# ESX secretion system protein YukB (yukB) in Bacillus subtilis [C0SPA7]

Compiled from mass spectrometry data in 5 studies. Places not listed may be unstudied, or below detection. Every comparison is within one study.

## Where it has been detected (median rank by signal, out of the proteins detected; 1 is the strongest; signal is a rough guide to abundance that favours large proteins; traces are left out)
pellicle biofilm [#740 of 2500 (1 study)]
spores [#740 of 1300 (1 study)]
cultured cells [#1100 of 1700 (3 studies, 1000 to 1200)]

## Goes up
rsbRA and rsbS stop codons with other stressosome component deletions vs wild type, untreated — Bacillus subtilis PY79 cells with stop codons in rsbRA and rsbS and deletion of other stressosome components vs Bacillus subtilis PY79 wild-type cells — 2.1x (n=3)
ymcA deletion vs wild type, late exponential phase — Bacillus subtilis 168 cells grown in LB — 2.6x (n=4)

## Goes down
3% ethanol (60 min) vs untreated, in stressosome deletion strain — Bacillus subtilis PY79 cells with clean deletion of rsbRA-rsbS and all other stressosome components — 2.3x (n=3)
3% ethanol (60 min) vs untreated, in rsbRA/rsbS stop-codon strain — Bacillus subtilis PY79 cells with stop codons in rsbRA and rsbS and deletion of other stressosome components — 3.2x (n=3)